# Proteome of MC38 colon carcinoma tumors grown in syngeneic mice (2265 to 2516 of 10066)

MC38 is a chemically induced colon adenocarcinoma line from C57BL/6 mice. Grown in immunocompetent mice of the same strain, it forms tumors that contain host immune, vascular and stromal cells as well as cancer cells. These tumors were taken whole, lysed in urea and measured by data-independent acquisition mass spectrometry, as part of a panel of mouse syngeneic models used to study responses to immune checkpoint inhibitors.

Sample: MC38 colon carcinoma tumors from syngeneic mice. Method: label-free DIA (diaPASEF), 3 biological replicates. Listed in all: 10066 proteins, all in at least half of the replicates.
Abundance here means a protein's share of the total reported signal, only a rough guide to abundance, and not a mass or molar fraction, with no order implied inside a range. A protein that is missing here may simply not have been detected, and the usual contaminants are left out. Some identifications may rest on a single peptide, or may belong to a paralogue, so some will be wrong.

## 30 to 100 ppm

| gene | description |
| --- | --- |
| Aarsd1 | Alanyl-tRNA editing protein Aarsd1 |
| Abcb10 | ATP-binding cassette sub-family B member 10, mitochondrial |
| Abcc1 | Multidrug resistance-associated protein 1 |
| Abhd14b | Putative protein-lysine deacylase ABHD14B |
| Acad8 | Isobutyryl-CoA dehydrogenase, mitochondrial |
| Acp6 | Lysophosphatidic acid phosphatase type 6 |
| Acsl6 | Long-chain-fatty-acid--CoA ligase 6 |
| Ada | Adenosine deaminase |
| Aga | N(4)-(beta-N-acetylglucosaminyl)-L-asparaginase |
| Ago2 | Protein argonaute-2 |
| Aimp1 | Aminoacyl tRNA synthase complex-interacting multifunctional protein 1 |
| Akap8 | A-kinase anchor protein 8 |
| Aldh16a1 | Aldehyde dehydrogenase family 16 member A1 |
| Aldh6a1 | Methylmalonate-semialdehyde/malonate-semialdehyde dehydrogenase [acylating], mitochondrial |
| Ano6 | Anoctamin-6 |
| Apip | Methylthioribulose-1-phosphate dehydratase |
| Arap1 | Arf-GAP with Rho-GAP domain, ANK repeat and PH domain-containing protein 1 |
| Arhgef7 | Rho guanine nucleotide exchange factor 7 |
| Armt1 | Damage-control phosphatase ARMT1 |
| Arrb2 | Beta-arrestin-2 |
| Asl | Argininosuccinate lyase |
| Atp13a1 | Endoplasmic reticulum transmembrane helix translocase |
| Axl | Tyrosine-protein kinase receptor UFO |
| Bcap29 | B-cell receptor-associated protein 29 |
| Bicd1 | Protein bicaudal D homolog 1 |
| Birc6 | Dual E2 ubiquitin-conjugating enzyme/E3 ubiquitin-protein ligase BIRC6 |
| Bpnt2 | Golgi-resident adenosine 3',5'-bisphosphate 3'-phosphatase |
| Brk1 | Protein BRICK1 |
| Carmil3 | Capping protein, Arp2/3 and myosin-I linker protein 3 |
| Casp12 | Caspase-12 |
| Cbr2 | Carbonyl reductase [NADPH] 2 |
| Cbr4 | 3-oxoacyl-[acyl-carrier-protein] reductase |
| Cd151 | CD151 antigen |
| Cd38 | ADP-ribosyl cyclase/cyclic ADP-ribose hydrolase 1 |
| Cd48 | CD48 antigen |
| Cd93 | Complement component C1q receptor |
| Cdk2 | Cyclin-dependent kinase 2 |
| Cdk5rap3 | CDK5 regulatory subunit-associated protein 3 |
| Clic5 | Chloride intracellular channel protein 5 |
| Clpb | Mitochondrial disaggregase |
| Cmtm7 | CKLF-like MARVEL transmembrane domain-containing protein 7 |
| Cnn3 | Calponin-3 |
| Cnpy4 | Protein canopy homolog 4 |
| Coa3 | Cytochrome c oxidase assembly factor 3 homolog, mitochondrial |
| Col1a2 | Collagen alpha-2(I) chain |
| Col5a2 | Collagen alpha-2(V) chain |
| Copg2 | Coatomer subunit gamma-2 |
| Cops7a | COP9 signalosome complex subunit 7a |
| Cops8 | COP9 signalosome complex subunit 8 |
| Cox20 | Cytochrome c oxidase assembly protein COX20, mitochondrial |
| Cpt2 | Carnitine O-palmitoyltransferase 2, mitochondrial |
| Crk | Adapter molecule crk |
| Crkl | Crk-like protein |
| Cryz | Quinone oxidoreductase |
| Ctbp2 | C-terminal-binding protein 2 |
| Cul1 | Cullin-1 |
| Cul3 | Cullin-3 |
| Cul4b | Cullin-4B |
| Cystm1 | Cysteine-rich and transmembrane domain-containing protein 1 |
| Dcaf13 | DDB1- and CUL4-associated factor 13 |
| Dcn | Decorin |
| Dcun1d4 | DCN1-like protein 4 |
| Ddrgk1 | DDRGK domain-containing protein 1 |
| Ddx56 | Probable ATP-dependent RNA helicase DDX56 |
| Denr | Density-regulated protein |
| Dhrs7 | Dehydrogenase/reductase SDR family member 7 |
| Dhx8 | ATP-dependent RNA helicase DHX8 |
| Dlg1 | Disks large homolog 1 |
| Eea1 | Early endosome antigen 1 |
| Efl1 | Elongation factor-like GTPase 1 |
| Eif2ak4 | eIF-2-alpha kinase GCN2 |
| Elmo1 | Engulfment and cell motility protein 1 |
| Emc10 | ER membrane protein complex subunit 10 |
| Emg1 | Ribosomal RNA small subunit methyltransferase NEP1 |
| Enoph1 | Enolase-phosphatase E1 |
| Eps15 | Epidermal growth factor receptor substrate 15 |
| Ergic3 | Endoplasmic reticulum-Golgi intermediate compartment protein 3 |
| Evl | Ena/VASP-like protein |
| Exoc4 | Exocyst complex component 4 |
| Exosc7 | Exosome complex exonuclease RRP42 |
| Exosc8 | Exosome complex component RRP43 |
| Fam98a | Protein FAM98A |
| Frg1 | Protein FRG1 |
| Fzr1 | Fizzy-related protein homolog |
| Gaa | Lysosomal alpha-glucosidase |
| Gbp6 | Guanylate-binding protein 6 |
| Gbp7 | Guanylate-binding protein 7 |
| Gclm | Glutamate--cysteine ligase regulatory subunit |
| Glipr2 | Golgi-associated plant pathogenesis-related protein 1 |
| Gmppa | Mannose-1-phosphate guanylyltransferase regulatory subunit alpha |
| Gnb4 | Guanine nucleotide-binding protein subunit beta-4 |
| Gprc5a | Retinoic acid-induced protein 3 |
| Gys1 | Glycogen [starch] synthase, muscle |
| H1-0 | Histone H1.0 |
| H2-Q7 | H-2 class I histocompatibility antigen, Q7 alpha chain |
| Hdac6 | Protein deacetylase HDAC6 |
| Hells | Lymphocyte-specific helicase |
| Hmgcs1 | Hydroxymethylglutaryl-CoA synthase, cytoplasmic |
| Hnrnpul1 | Heterogeneous nuclear ribonucleoprotein U-like protein 1 |
| Hpf1 | Histone PARylation factor 1 |
| Hs2st1 | Heparan sulfate 2-O-sulfotransferase 1 |
| Iah1 | Isoamyl acetate-hydrolyzing esterase 1 homolog |
| Iap | IgE-binding protein |
| Ighg2a | Immunoglobulin heavy constant gamma 2A |
| Imp3 | U3 small nucleolar ribonucleoprotein protein IMP3 |
| Inf2 | Inverted formin-2 |
| Itpa | Inosine triphosphate pyrophosphatase |
| Itsn2 | Intersectin-2 |
| Jagn1 | Protein jagunal homolog 1 |
| Jak1 | Tyrosine-protein kinase JAK1 |
| Klrg2 | Killer cell lectin-like receptor subfamily G member 2 |
| Lamtor2 | Ragulator complex protein LAMTOR2 |
| Lamtor5 | Ragulator complex protein LAMTOR5 |
| Lrrfip1 | Leucine-rich repeat flightless-interacting protein 1 |
| Lrrn4cl | LRRN4 C-terminal-like protein |
| Lsm7 | U6 snRNA-associated Sm-like protein LSm7 |
| Lyrm2 | LYR motif-containing protein 2 |
| Lzic | Protein LZIC |
| Mat2b | Methionine adenosyltransferase 2 subunit beta |
| Mboat7 | Membrane-bound acylglycerophosphatidylinositol O-acyltransferase MBOAT7 |
| Mcmbp | Mini-chromosome maintenance complex-binding protein |
| Memo1 | Protein MEMO1 |
| Mettl1 | tRNA (guanine-N(7)-)-methyltransferase |
| Mfge8 | Lactadherin |
| Mfsd1 | Lysosomal dipeptide transporter MFSD1 |
| Mfsd10 | Major facilitator superfamily domain-containing protein 10 |
| Mia3 | Transport and Golgi organization protein 1 homolog |
| Mien1 | Migration and invasion enhancer 1 |
| Mms19 | MMS19 nucleotide excision repair protein homolog |
| Mon2 | Protein MON2 homolog |
| Mpeg1 | Macrophage-expressed gene 1 protein |
| Mrpl14 | Large ribosomal subunit protein uL14m |
| Mrpl16 | Large ribosomal subunit protein uL16m |
| Mrpl17 | Large ribosomal subunit protein bL17m |
| Mrpl19 | Large ribosomal subunit protein bL19m |
| Mrpl4 | Large ribosomal subunit protein uL4m |
| Mrpl45 | Large ribosomal subunit protein mL45 |
| Mrpl53 | Large ribosomal subunit protein mL53 |
| Mrps17 | Small ribosomal subunit protein uS17m |
| mt-Co3 | Cytochrome c oxidase subunit 3 |
| Mycbp | c-Myc-binding protein |
| Myo5a | Unconventional myosin-Va |
| Ncald | Neurocalcin-delta |
| Ncam1 | Neural cell adhesion molecule 1 |
| Ncf2 | Neutrophil cytosol factor 2 |
| Ndufa3 | NADH dehydrogenase [ubiquinone] 1 alpha subcomplex subunit 3 |
| Ndufaf3 | NADH dehydrogenase [ubiquinone] 1 alpha subcomplex assembly factor 3 |
| Nfyb | Nuclear transcription factor Y subunit beta |
| Nhej1 | Non-homologous end-joining factor 1 |
| Nipsnap2 | Protein NipSnap homolog 2 |
| Nisch | Nischarin |
| Npm3 | Nucleoplasmin-3 |
| Nradd | Death domain-containing membrane protein NRADD |
| Nubp1 | Cytosolic Fe-S cluster assembly factor NUBP1 |
| Nudcd2 | NudC domain-containing protein 2 |
| Nudt3 | Diphosphoinositol polyphosphate phosphohydrolase 1 |
| Otulin | Ubiquitin thioesterase otulin |
| P01634 | Ig kappa chain V-V region MOPC 21 |
| P03987 | Ig gamma-3 chain C region |
| Pabpn1 | Polyadenylate-binding protein 2 |
| Pcolce | Procollagen C-endopeptidase enhancer 1 |
| Pcyt1a | Choline-phosphate cytidylyltransferase A |
| Pde6b | Rod cGMP-specific 3',5'-cyclic phosphodiesterase subunit beta |
| Pecr | Peroxisomal trans-2-enoyl-CoA reductase |
| Pi4k2a | Phosphatidylinositol 4-kinase type 2-alpha |
| Pigu | GPI-anchor transamidase component PIGU |
| Pld3 | 5'-3' exonuclease PLD3 |
| Plek | Pleckstrin |
| Plpbp | Pyridoxal phosphate homeostasis protein |
| Pold1 | DNA polymerase delta catalytic subunit |
| Polr2c | DNA-directed RNA polymerase II subunit RPB3 |
| Ppip5k2 | Inositol hexakisphosphate and diphosphoinositol-pentakisphosphate kinase 2 |
| Ppm1b | Protein phosphatase 1B |
| Ppp1r21 | Protein phosphatase 1 regulatory subunit 21 |
| Ppp3r1 | Calcineurin subunit B type 1 |
| Ppp4c | Serine/threonine-protein phosphatase 4 catalytic subunit |
| Prpf3 | U4/U6 small nuclear ribonucleoprotein Prp3 |
| Prpsap1 | Phosphoribosyl pyrophosphate synthase-associated protein 1 |
| Psip1 | PC4 and SFRS1-interacting protein |
| Psmg2 | Proteasome assembly chaperone 2 |
| Ptgfrn | Prostaglandin F2 receptor negative regulator |
| Ptpra | Receptor-type tyrosine-protein phosphatase alpha |
| Pum1 | Pumilio homolog 1 |
| Pus1 | Pseudouridylate synthase 1 homolog |
| Pycard | Apoptosis-associated speck-like protein containing a CARD |
| Rab34 | Ras-related protein Rab-34 |
| Rabep2 | Rab GTPase-binding effector protein 2 |
| Rabggta | Geranylgeranyl transferase type-2 subunit alpha |
| Rala | Ras-related protein Ral-A |
| Raver1 | Ribonucleoprotein PTB-binding 1 |
| Rbm22 | Pre-mRNA-splicing factor RBM22 |
| Rcl1 | RNA 3'-terminal phosphate cyclase-like protein |
| Rcn2 | Reticulocalbin-2 |
| Rnf126 | E3 ubiquitin-protein ligase RNF126 |
| Rpa3 | Replication protein A 14 kDa subunit |
| S100a11 | Protein S100-A11 |
| Sart1 | U4/U6.U5 tri-snRNP-associated protein 1 |
| Sco2 | Protein SCO2 homolog, mitochondrial |
| Selenos | Selenoprotein S |
| Serpina1d | Alpha-1-antitrypsin 1-4 |
| Serpina3m | Serine protease inhibitor A3M |
| Serpinf1 | Pigment epithelium-derived factor |
| Shmt1 | Serine hydroxymethyltransferase, cytosolic |
| Skic8 | Superkiller complex protein 8 |
| Slc38a1 | Sodium-coupled neutral amino acid symporter 1 |
| Snx27 | Sorting nexin-27 |
| Son | Protein SON |
| Sparc | SPARC |
| Srpk1 | SRSF protein kinase 1 |
| Ssbp1 | Single-stranded DNA-binding protein, mitochondrial |
| Ssna1 | Microtubule nucleation factor SSNA1 |
| Stk24 | Serine/threonine-protein kinase 24 |
| Stk3 | Serine/threonine-protein kinase 3 |
| Stx17 | Syntaxin-17 |
| Stx8 | Syntaxin-8 |
| Stxbp1 | Syntaxin-binding protein 1 |
| Sun2 | SUN domain-containing protein 2 |
| Supt5h | Transcription elongation factor SPT5 |
| Supt6h | Transcription elongation factor SPT6 |
| Syap1 | Synapse-associated protein 1 |
| Tapbpl | Tapasin-related protein |
| Tbl1x | F-box-like/WD repeat-containing protein TBL1X |
| Tgtp2/Tgtp1 | T-cell-specific guanine nucleotide triphosphate-binding protein 2 |
| Timm17b | Mitochondrial import inner membrane translocase subunit Tim17-B |
| Tm4sf1 | Transmembrane 4 L6 family member 1 |
| Tmem160 | Transmembrane protein 160 |
| Tmem161a | Transmembrane protein 161A |
| Tmem161b | Transmembrane protein 161B |
| Tmem245 | Transmembrane protein 245 |
| Tmem254 | Transmembrane protein 254 |
| Tmem65 | Transmembrane protein 65 |
| Tmx2 | Thioredoxin-related transmembrane protein 2 |
| Txndc9 | Thioredoxin domain-containing protein 9 |
| Tyw1 | S-adenosyl-L-methionine-dependent tRNA 4-demethylwyosine synthase TYW1 |
| Ube2z | Ubiquitin-conjugating enzyme E2 Z |
| Unc45a | Protein unc-45 homolog A |
| Upp1 | Uridine phosphorylase 1 |
| Usp4 | Ubiquitin carboxyl-terminal hydrolase 4 |
| Usp47 | Ubiquitin carboxyl-terminal hydrolase 47 |
| Vac14 | Protein VAC14 homolog |
| Vps25 | Vacuolar protein-sorting-associated protein 25 |
| Vrk1 | Serine/threonine-protein kinase VRK1 |
| Wbp2 | WW domain-binding protein 2 |
| Wdfy1 | WD repeat and FYVE domain-containing protein 1 |
| Wdr26 | WD repeat-containing protein 26 |
| Wdr74 | WD repeat-containing protein 74 |
| Wwp1 | NEDD4-like E3 ubiquitin-protein ligase WWP1 |
| Xpnpep3 | Xaa-Pro aminopeptidase 3 |
| Xrn2 | 5'-3' exoribonuclease 2 |
| Xxylt1 | Xyloside xylosyltransferase 1 |
| Znf622 | Cytoplasmic 60S subunit biogenesis factor ZNF622 |
| Zpr1 | Zinc finger protein ZPR1 |